## Polar metabolite differences between human metastatic fibrolamellar carcinoma and non-malignant liver

Metastases of fibrolamellar carcinoma (FLC) from liver, lung, lymph node, peritoneum and spine were compared with non-malignant liver taken adjacent to tumors, by targeted HILIC LC-MS of central carbon metabolites. FLC is a rare liver cancer of young people, caused by a DNAJB1–PRKACA fusion that activates protein kinase A.

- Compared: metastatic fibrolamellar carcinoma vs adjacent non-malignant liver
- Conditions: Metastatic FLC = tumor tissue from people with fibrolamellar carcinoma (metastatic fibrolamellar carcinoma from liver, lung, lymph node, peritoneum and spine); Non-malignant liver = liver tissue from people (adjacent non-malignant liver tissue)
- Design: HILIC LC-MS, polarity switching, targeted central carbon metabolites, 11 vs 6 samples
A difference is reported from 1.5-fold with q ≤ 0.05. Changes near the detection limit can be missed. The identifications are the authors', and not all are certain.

Of 135 compounds tested, none was higher and 3 lower in “Metastatic FLC” than in “Non-malignant liver”.

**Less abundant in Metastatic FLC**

| compound | fold change |
| --- | --- |
| Sedoheptulose 7-phosphate | 5.2× |
| CAR 3:0 | 3.9× |
| N-Acetylglutamine | 3.3× |

Sedoheptulose 7-phosphate, a pentose phosphate pathway intermediate, propionylcarnitine (CAR 3:0) and N-acetylglutamine are lower in metastases. Because the metastases sit in several different organs while the comparison tissue is liver, part of any difference may reflect the host tissue rather than the tumor.